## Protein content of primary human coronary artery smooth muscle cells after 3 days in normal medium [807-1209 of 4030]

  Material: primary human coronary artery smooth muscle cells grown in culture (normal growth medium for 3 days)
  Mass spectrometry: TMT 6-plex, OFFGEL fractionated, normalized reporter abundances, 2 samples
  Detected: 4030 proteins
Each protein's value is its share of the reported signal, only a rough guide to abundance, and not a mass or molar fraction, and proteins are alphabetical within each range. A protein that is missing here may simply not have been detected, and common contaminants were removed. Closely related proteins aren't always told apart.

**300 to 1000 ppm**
  ADAM9, Disintegrin and metalloproteinase domain-containing protein 9
  ATP6V0D1, V-type proton ATPase subunit
  B2R6R6, Serine/threonine-protein phosphatase
  B2R8G6, Peptidylprolyl isomerase
  B2RD27, cDNA, FLJ96428, highly similar to Homo sapiens proteasome (prosome, macropain) 26S subunit, non-ATPase, 7 (Mov34 homolog) (PSMD7), mRNA
  C1orf24, Chromosome 1 open reading frame 24, isoform CRA_a
  CNN1, Calponin-1
  COL12A1, Collagen alpha-1(XII) chain
  COL5A1, Collagen, type V, alpha 1, isoform CRA_a
  DLST, Dihydrolipoyllysine-residue succinyltransferase component of 2-oxoglutarate dehydrogenase complex, mitochondrial
  DNAJA1, DnaJ homolog subfamily A member 1
  EIF2S1, Eukaryotic translation initiation factor 2 subunit 1
  EIF3D, Eukaryotic translation initiation factor 3 subunit D
  EIF5, Eukaryotic translation initiation factor 5, isoform CRA_b
  FAM98A, Protein FAM98A
  FUS, RNA-binding protein FUS
  GJA1, Gap junction alpha-1 protein
  KPNA3, Importin subunit alpha-4
  NPLOC4, Nuclear protein localization protein 4 homolog
  okuribin, Nuclear envelope protein okuribin
  OSBP, Oxysterol-binding protein 1
  PDHB, Pyruvate dehydrogenase E1 component subunit beta, mitochondrial
  PEAK1, Inactive tyrosine-protein kinase PEAK1
  PFKL, ATP-dependent 6-phosphofructokinase, liver type
  PTPN11, Tyrosine-protein phosphatase non-receptor type 11
  Q59ED7, NADPH--hemoprotein reductase
  RAB18, Ras-related protein Rab-18
  RAB2, RAB2, member RAS oncogene family, isoform CRA_a
  RPL27A, Large ribosomal subunit protein uL15
  RPL36A, 60S ribosomal protein L36a
  RUVBL2, RuvB-like 2
  S100A13, Protein S100-A13
  SKP1, S-phase kinase-associated protein 1
  SNU13, NHP2-like protein 1
  STAT3, Signal transducer and activator of transcription 3
  STXBP1, Syntaxin-binding protein 1
  TARDBP, TAR DNA binding protein, isoform CRA_b
  TBCA, Tubulin-specific chaperone A
  TIMP3, Metalloproteinase inhibitor 3
  TOMM70, Mitochondrial import receptor subunit TOM70
  TOP1, DNA topoisomerase 1
  TST, Thiosulfate sulfurtransferase
  TWF1, Twinfilin-1
  WDR44, WD repeat-containing protein 44

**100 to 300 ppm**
  A0A096LPI6, Uncharacterized protein
  A0A140VJF4, Biliverdin reductase A
  A0A140VJG8, Testicular tissue protein Li 42
  A0A140VJT0, Serine/threonine-protein phosphatase 2A 55 kDa regulatory subunit B
  A0A140VJY7, Testicular tissue protein Li 214
  A0A140VKA9, Testis secretory sperm-binding protein Li 236P
  A0A1U9X9A1, Valine--tRNA ligase
  A0A2I6U1K5, Electron transfer flavoprotein dehydrogenase
  A8K2W3, cDNA FLJ78516
  A8K329, cDNA FLJ76656, highly similar to Homo sapiens scaffold attachment factor B (SAFB), mRNA
  A8K3B0, cDNA FLJ77877, highly similar to Human ENO2 neuron specific (gamma) enolase
  A8K8D9, Glucose-6-phosphate 1-dehydrogenase
  A8K8K1, cDNA FLJ76936, highly similar to Homo sapiens RNA terminal phosphate cyclase domain 1 (RTCD1), mRNA
  A8K9E1, cDNA FLJ77957, highly similar to Homo sapiens HBS1-like (S. cerevisiae) (HBS1L), mRNA
  A8KAP3, cDNA FLJ78483, highly similar to Homo sapiens elongation factor Tu GTP binding domain containing 2 (EFTUD2), mRNA
  A9UK01, Rho GTPase activating protein
  AAK1, AP2-associated protein kinase 1
  ABCF1, ATP-binding cassette sub-family F member 1
  ACBD3, Acyl-Coenzyme A binding domain containing 3, isoform CRA_a
  ACIN1, Apoptotic chromatin condensation inducer in the nucleus
  ACO2, Aconitate hydratase, mitochondrial
  ADD1, Alpha-adducin
  ADD3, Adducin 3 (Gamma), isoform CRA_a
  AFAP1, Actin filament-associated protein 1
  AGL, Amylo-alpha-1, 6-glucosidase, 4-alpha-glucanotransferaseprovided
  AIMP1, Aminoacyl tRNA synthase complex-interacting multifunctional protein 1
  AK3, GTP:AMP phosphotransferase AK3, mitochondrial
  ALDH1B1, Aldehyde dehydrogenase X, mitochondrial
  ANKFY1, Rabankyrin-5
  ANO10, Anoctamin-10
  AP2A2, AP-2 complex subunit alpha-2
  APEX1, DNA-(apurinic or apyrimidinic site) lyase
  ARF5, ADP-ribosylation factor 5
  ARFGAP3, ADP-ribosylation factor GTPase-activating protein 3
  ARFGEF2, Brefeldin A-inhibited guanine nucleotide-exchange protein 2
  ARHG, ARHG protein
  ARHGEF7, Rho guanine nucleotide exchange factor 7
  ARL8A, ADP-ribosylation factor-like 8A, isoform CRA_a
  ARPC5, Actin-related protein 2/3 complex subunit 5
  ARTS-1, Aminopeptidase
  ASAP1, Arf-GAP with SH3 domain, ANK repeat and PH domain-containing protein 1
  ASNS, Asparagine synthetase [glutamine-hydrolyzing]
  ATAD3A, ATPase family AAA domain-containing protein 3A
  ATP13A1, Cation-transporting ATPase
  ATP5IF1, ATPase inhibitor, mitochondrial
  ATP6V1E1, ATPase, H+ transporting, lysosomal 31kDa, V1 subunit E isoform 1
  ATXN2, Ataxin-2
  B2R6F5, Protein XRP2
  B2R7D2, cDNA, FLJ93389, highly similar to Homo sapiens multiple inositol polyphosphate histidine phosphatase, 1 (MINPP1), mRNA
  B2RBE0, cDNA, FLJ95462, highly similar to Homo sapiens fatty-acid-Coenzyme A ligase, long-chain 3 (FACL3),mRNA
  B3KUB8, cDNA FLJ39539 fis, clone PUAEN2008228, highly similar to Platelet glycoprotein 4
  B4DPD5, Ubiquitin thioesterase
  B4DT57, cDNA FLJ61383, highly similar to Serine/threonine-protein kinase 24
  B4DVA7, Beta-hexosaminidase
  B4E0X1, Beta-2-microglobulin
  B4E0X8, cDNA FLJ61021, highly similar to Far upstream element-binding protein 1
  B4E2B5, MICOS complex subunit MIC60
  B7Z3K9, Fructose-bisphosphate aldolase
  B7Z9B1, cDNA FLJ52398, highly similar to Cadherin-13
  B7Z9B8, cDNA FLJ56912, highly similar to Fibulin-2
  BAG3, BAG family molecular chaperone regulator 3
  BASP1, Brain acid soluble protein 1
  BCAT1, Branched-chain-amino-acid aminotransferase
  BDH2, Dehydrogenase/reductase SDR family member 6
  BIN1, Bridging integrator 1, isoform CRA_c
  BSG, Basigin
  BST1, ADP-ribosyl cyclase/cyclic ADP-ribose hydrolase 2
  BTF3L4, Transcription factor BTF3 homolog 4
  BZW2, Basic leucine zipper and W2 domains 2, isoform CRA_a
  C1orf198, Chromosome 1 open reading frame 198, isoform CRA_a
  C3, Complement C3
  CACYBP, Calcyclin binding protein
  CAD, Multifunctional protein CAD
  CAMK2D, Calcium/calmodulin-dependent protein kinase type II subunit delta
  CCDC47, PAT complex subunit CCDC47
  CCDC6, Coiled-coil domain containing 6, isoform CRA_a
  CCDC93, Coiled-coil domain-containing protein 93
  CCN1, CCN family member 1
  CCPG1, Cell cycle progression 1, isoform CRA_a
  CD44, CD44 antigen
  CHMP5, Charged multivesicular body protein 5
  CHORDC1, Cysteine and histidine-rich domain (CHORD)-containing 1, isoform CRA_c
  CLASP1, CLIP-associating protein 1
  CLINT1, Clathrin interactor 1 isoform 2
  CLIP2, CAP-GLY domain containing linker protein 2
  CLPTM1, Cleft lip and palate associated transmembrane protein 1 isoform 1
  CMAS, N-acylneuraminate cytidylyltransferase
  CMBL, Carboxymethylenebutenolidase homolog
  COL6A2, Collagen alpha-2(VI) chain
  COLGALT1, Procollagen galactosyltransferase 1
  COPS3, COP9 signalosome complex subunit 3
  CTSC, Dipeptidyl peptidase 1
  CUL2, Cullin-2
  CYCS, Cytochrome c
  CYP51A1, Lanosterol 14-alpha demethylase
  CYTSA, CYTSA protein
  DAP, Death-associated protein 1
  DDX21, Nucleolar RNA helicase 2
  DENR, Density-regulated protein
  DHX15, ATP-dependent RNA helicase DHX15
  DHX29, ATP-dependent RNA helicase DHX29
  DKC1, H/ACA ribonucleoprotein complex subunit DKC1
  DKFZp686E01144, A disintegrin and metalloproteinase with thrombospondin motifs 1
  DLAT, Acetyltransferase component of pyruvate dehydrogenase complex
  DLG1, Disks large homolog 1
  DNAJA2, DnaJ homolog subfamily A member 2
  DTX3L, E3 ubiquitin-protein ligase DTX3L
  DYNC1LI1, Cytoplasmic dynein 1 light intermediate chain 1
  E5KN59, Peptidyl-prolyl cis-trans isomerase D
  E9KL30, Proteasome subunit beta
  ECH1, Delta(3,5)-Delta(2,4)-dienoyl-CoA isomerase, mitochondrial
  EDF1, Endothelial differentiation-related factor 1
  EEF1D, Elongation factor 1-delta
  EIF2A, Eukaryotic translation initiation factor 2A
  EIF2B3, Translation initiation factor eIF2B subunit gamma
  EIF3E, Eukaryotic translation initiation factor 3 subunit E
  EIF4A3, Eukaryotic initiation factor 4A-III
  EIF4E, Eukaryotic translation initiation factor 4E
  ELOC, Elongin-C
  EMC1, ER membrane protein complex subunit 1
  ENAH, Protein enabled homolog
  EPS15, Epidermal growth factor receptor substrate 15
  EPS15L1, Epidermal growth factor receptor substrate 15-like 1
  ERC1, ELKS/Rab6-interacting/CAST family member 1
  ESYT2, Extended synaptotagmin-2
  EXOC4, Exocyst complex component 4
  EXOC5, Exocyst complex component 5
  FABP3, Fatty acid-binding protein, heart
  FAM62A, Family with sequence similarity 62 (C2 domain containing), member A, isoform CRA_a
  FBL, rRNA 2'-O-methyltransferase fibrillarin
  FGL2, Fibroleukin
  FIS1, Mitochondrial fission 1 protein
  FKBP14, Peptidylprolyl isomerase
  FKBP15, Peptidylprolyl isomerase
  FKBP2, Peptidylprolyl isomerase
  FKBP7, Peptidyl-prolyl cis-trans isomerase FKBP7
  FNDC3B, Fibronectin type III domain-containing protein 3B
  FTL, Ferritin light chain
  G3BP, Ras-GTPase-activating protein SH3-domain-binding protein
  GABARAPL2, Gamma-aminobutyric acid receptor-associated protein-like 2
  GBF1, Golgi-specific brefeldin A-resistance guanine nucleotide exchange factor 1
  GBP2, Guanylate-binding protein 2
  GMPR2, GMP reductase
  GNB1, Guanine nucleotide binding protein (G protein), beta polypeptide 1, isoform CRA_a
  GNPDA1, Glucosamine-6-phosphate deaminase 1
  GOLGA5, Golgin subfamily A member 5
  GOPC, Golgi-associated PDZ and coiled-coil motif-containing protein
  GOT1, Aspartate aminotransferase, cytoplasmic
  GREM1, Gremlin-1
  GSTM2, Glutathione S-transferase Mu 2
  H1-5, Histone H1.5
  hCG_1993905, Sulfotransferase
  hCG_31253, HCG31253, isoform CRA_a
  HEL-68, Actin-related protein 2/3 complex subunit
  HEL-9, Epididymis luminal protein 9
  HEL-S-132P, Epididymis secretory sperm binding protein Li 132P
  HEL-S-34, Epididymis secretory protein Li 34
  HEL-S-64p, Glutathione synthetase
  HEL-S-71, Epididymis secretory protein Li 71
  HEL117, Epididymis luminal protein 117
  HERC4, Probable E3 ubiquitin-protein ligase HERC4
  HMGCL, Hydroxymethylglutaryl-CoA lyase, mitochondrial
  HNRNPH1, Heterogeneous nuclear ribonucleoprotein H
  HSDL2, Hydroxysteroid dehydrogenase-like protein 2
  HTRA1, Serine protease HTRA1
  I6TRR8, SND1-BRAF fusion
  IFIT5, Interferon-induced protein with tetratricopeptide repeats 5
  IGFBP7, Insulin-like growth factor-binding protein 7
  IL6ST, Interleukin-6 receptor subunit beta
  ITPR3, Inositol 1,4,5-trisphosphate-gated calcium channel ITPR3
  ITSN1, Intersectin-1
  KDELC2, KDEL (Lys-Asp-Glu-Leu) containing 2, isoform CRA_a
  KYAT3, Kynurenine--oxoglutarate transaminase 3
  LARP1, La-related protein 1
  LIMCH1, LIM and calponin homology domains-containing protein 1
  LNPEP, Leucyl-cystinyl aminopeptidase
  LPP, Lipoma-preferred partner
  LRRC47, Leucine-rich repeat-containing protein 47
  LUC7L2, Putative RNA-binding protein Luc7-like 2
  LUZP1, Leucine zipper protein 1, isoform CRA_a
  M6PR, Cation-dependent mannose-6-phosphate receptor
  MAP2K1, Dual specificity mitogen-activated protein kinase kinase 1
  MAPK1, Mitogen-activated protein kinase
  MAPK3, Mitogen-activated protein kinase 3
  MBOAT7, Membrane-bound acylglycerophosphatidylinositol O-acyltransferase MBOAT7
  MCTS1, Malignant T-cell-amplified sequence 1
  MGARP, Protein MGARP
  MICAL2, [F-actin]-monooxygenase MICAL2
  MMP2, Matrix metallopeptidase 2 (Gelatinase A, 72kDa gelatinase, 72kDa type IV collagenase), isoform CRA_a
  MRC2, C-type mannose receptor 2
  MYBBP1A, Myb-binding protein 1A
  MYH11, Myosin-11
  MYO18A, Unconventional myosin-XVIIIa
  NAA10, N-alpha-acetyltransferase 10
  NAPG, Gamma-soluble NSF attachment protein
  NBAS, NBAS subunit of NRZ tethering complex
  NCKAP1, Nck-associated protein 1
  NDUFA10, NADH dehydrogenase [ubiquinone] 1 alpha subcomplex subunit 10, mitochondrial
  NDUFB10, NADH dehydrogenase (Ubiquinone) 1 beta subcomplex, 10, 22kDa, isoform CRA_b
  NEK7, NIMA (Never in mitosis gene a)-related kinase 7, isoform CRA_a
  NEK9, NIMA (Never in mitosis gene a)-related kinase 9, isoform CRA_a
  NEMF, Ribosome quality control complex subunit NEMF
  NIT2, Omega-amidase NIT2
  NPC2, NPC intracellular cholesterol transporter 2
  NPTN, Neuroplastin
  NRBP1, Nuclear receptor-binding protein
  NRDC, Nardilysin
  NUDT5, ADP-sugar pyrophosphatase
  OCIAD2, OCIA domain-containing protein 2
  OGA, Protein O-GlcNAcase
  OGDH, 2-oxoglutarate dehydrogenase complex component E1
  OSTF1, Osteoclast-stimulating factor 1
  PACS1, Phosphofurin acidic cluster sorting protein 1, isoform CRA_a
  PALMD, Palmdelphin
  PAPSS1, Bifunctional 3'-phosphoadenosine 5'-phosphosulfate synthase 1
  PARP1
  PARP14, Protein mono-ADP-ribosyltransferase PARP14
  PARP9, Protein mono-ADP-ribosyltransferase PARP9
  PARVA, Alpha-parvin
  PBXIP1, Pre-B-cell leukemia transcription factor-interacting protein 1
  PCNP, PEST proteolytic signal-containing nuclear protein
  PDAP1, 28 kDa heat- and acid-stable phosphoprotein
  PDCD5, Programmed cell death protein 5
  PDGFRA, Platelet-derived growth factor receptor alpha
  PDLIM4, PDZ and LIM domain protein 4
  PEA15, Phosphoprotein enriched in astrocytes 15, isoform CRA_a
  PFDN1, Prefoldin subunit 1
  PFDN6, Prefoldin subunit 6
  PGIS, Prostacyclin synthase
  PHB, Prohibitin, isoform CRA_a
  PHB2, Prohibitin-2
  PIK3C2A, Phosphatidylinositol-4-phosphate 3-kinase, catalytic subunit type 2 alpha
  PML, Protein PML
  PON2, Paraoxonase 2, isoform CRA_a
  PPFIA1, Liprin-alpha-1
  PPIC, Peptidyl-prolyl cis-trans isomerase C
  PPP1R7, Protein phosphatase 1, regulatory subunit 7, isoform CRA_b
  PPP3CA, Serine/threonine-protein phosphatase
  PRMT5, Protein arginine N-methyltransferase 5
  PRPF19, Pre-mRNA-processing factor 19
  PRPF40A, Pre-mRNA-processing factor 40 homolog A
  PRRC1, Protein PRRC1
  PRRC2C, Protein PRRC2C
  PSMA2, Proteasome subunit alpha type-2
  PSMB3, Proteasome subunit beta type-3
  PSMD14, 26S proteasome non-ATPase regulatory subunit 14
  PSMD3, 26S proteasome non-ATPase regulatory subunit 3
  PSME2, Proteasome activator complex subunit 2
  PTGS1, Prostaglandin G/H synthase 1
  PTK2, Focal adhesion kinase 1
  PTK7, Inactive tyrosine-protein kinase 7
  PTPN1, Tyrosine-protein phosphatase non-receptor type
  PTPN12, Tyrosine-protein phosphatase non-receptor type 12
  PTTG1IP, Pituitary tumor-transforming gene 1 protein-interacting protein
  PUF60, Poly(U)-binding-splicing factor PUF60
  Q53FE5, NECAP PHear domain-containing protein
  Q59FL8, Receptor protein-tyrosine kinase
  Q59FR8, Galectin
  Q96DP0, cDNA FLJ31479 fis, clone NT2NE2001634, moderately similar to NADH-UBIQUINONE OXIDOREDUCTASE 9 KD SUBUNIT
  RAB11FIP5, Rab11 family-interacting protein 5
  RAB14, Ras-related protein Rab-14
  RAB21, RAB21, member RAS oncogene family, isoform CRA_a
  RAB3GAP1, RAB3 GTPase activating protein subunit 1
  RAB6A, RAB6A, member RAS oncogene family, isoform CRA_b
  RABEP1, Rab GTPase-binding effector protein 1
  RABGAP1, Rab GTPase-activating protein 1
  RAPH1, Ras-associated and pleckstrin homology domains-containing protein 1
  RCN2, Reticulocalbin-2
  RDH11, Retinol dehydrogenase 11 isoform 1
  REXO2, Oligoribonuclease, mitochondrial
  RIGI, Antiviral innate immune response receptor RIG-I
  RPL15, Ribosomal protein L15
  RPL18, 60S ribosomal protein L18
  RPL19, Large ribosomal subunit protein eL19
  RPL23, Large ribosomal subunit protein uL14
  RPL28, Large ribosomal subunit protein eL28
  RPL30, Ribosomal protein L30, isoform CRA_b
  RPL34, Ribosomal protein L34, isoform CRA_a
  RPL35, Large ribosomal subunit protein uL29
  RPL35A, Large ribosomal subunit protein eL33
  RPL37A, Large ribosomal subunit protein eL43
  RPL9, Large ribosomal subunit protein uL6
  RPS23, Ribosomal protein S23, isoform CRA_a
  RPS24, 40S ribosomal protein S24
  RRAGA, Ras-related GTP-binding protein A
  RRAS, Ras-related protein R-Ras
  RRAS2, Ras-related protein R-Ras2
  RUFY1, RUN and FYVE domain-containing protein 1
  S100A16, Protein S100-A16
  SAE1, SUMO-1 activating enzyme subunit 1, isoform CRA_b
  SDCBP, Syndecan binding protein (Syntenin), isoform CRA_a
  seTCTP, Translationally-controlled tumor protein
  SF3A1, Splicing factor 3a, subunit 1, 120kDa, isoform CRA_a
  SF3B1, Splicing factor 3B subunit 1
  SF3B3, Splicing factor 3B subunit 3
  SGTA, Small glutamine-rich tetratricopeptide repeat-containing protein alpha
  SH3KBP1, SH3 domain-containing kinase-binding protein 1
  SKIC8, Superkiller complex protein 8
  SLC3A2, Amino acid transporter heavy chain SLC3A2
  SMARCA5, SWI/SNF-related matrix-associated actin-dependent regulator of chromatin subfamily A member 5
  SMC3, Structural maintenance of chromosomes protein
  SMS, Spermine synthase
  SNRP70, Small nuclear ribonucleoprotein 70kDa polypeptide (RNP antigen), isoform CRA_b
  SNX3, Sorting nexin-3
  SORBS2, Sorbin and SH3 domain-containing protein 2
  SPARC, Secreted protein, acidic, cysteine-rich (Osteonectin), isoform CRA_a
  SPG20, Spastic paraplegia 20 isoform 1
  SRP9, Signal recognition particle 9 kDa protein
  SSRP1, FACT complex subunit SSRP1
  STAT6, Signal transducer and activator of transcription 6
  STMN1, Stathmin
  STOML2, Stomatin-like protein 2, mitochondrial
  STUB1, E3 ubiquitin-protein ligase CHIP
  STX12, Syntaxin-12
  STX7, Syntaxin-7
  STXBP3, Syntaxin-binding protein 3
  TCOF1, Treacle protein
  THOP1, Thimet oligopeptidase
  TIGAR, Fructose-2,6-bisphosphatase TIGAR
  TIMM44, Mitochondrial import inner membrane translocase subunit TIM44
  TIPRL, TIP41-like protein
  TJP2, Tight junction protein 2 (Zona occludens 2), isoform CRA_a
  TMED7, Transmembrane emp24 domain-containing protein 7
  TMEM214, Transmembrane protein 214
  TMTC3, Protein O-mannosyl-transferase TMTC3
  TMX3, Protein disulfide-isomerase TMX3
  TNC, Tenascin C (Hexabrachion), isoform CRA_a
  TNPO1, Transportin-1
  TNS3, Tensin-3
  TOM1, Target of Myb1 membrane trafficking protein
  TOP2B, DNA topoisomerase 2-beta
  TOR1AIP2, Torsin-1A-interacting protein 2
  TP53BP1, TP53-binding protein 1
  TRIO, Triple functional domain protein
  TRIOBP, TRIO and F-actin-binding protein
  TRIP11, Thyroid receptor-interacting protein 11
  TRMT10C, tRNA methyltransferase 10 homolog C
  TUBB4A, Tubulin beta-4A chain
  TWF2, Twinfilin-2
  TXNDC12, Thioredoxin domain-containing protein 12
  TXNL1, Thioredoxin-like protein 1
  UBE2H, Ubiquitin-conjugating enzyme E2 H
  UBE2I, SUMO-conjugating enzyme UBC9
  UBFD1, Ubiquitin domain-containing protein UBFD1
  UFD1, Ubiquitin recognition factor in ER-associated degradation protein 1
  UFL1, E3 UFM1-protein ligase 1
  UFM1, Ubiquitin-fold modifier 1
  UGGT2, UDP-glucose:glycoprotein glucosyltransferase 2
  UNC45A, Protein unc-45 homolog A
  USP15, Ubiquitin carboxyl-terminal hydrolase 15
  VBP1, Prefoldin subunit 3
  VPS13C, Intermembrane lipid transfer protein VPS13C
  VPS35L, VPS35 endosomal protein sorting factor-like
  VPS41, Vacuolar protein sorting-associated protein 41 homolog
  VPS4B, Vacuolar protein sorting 4B (Yeast), isoform CRA_a
  VTA1, Vacuolar protein sorting-associated protein VTA1 homolog
  WNK1, WNK lysine deficient protein kinase 1, isoform CRA_b
  ZC3H7B, Zinc finger CCCH domain-containing protein 7B
  ZRANB2, Zinc finger Ran-binding domain-containing protein 2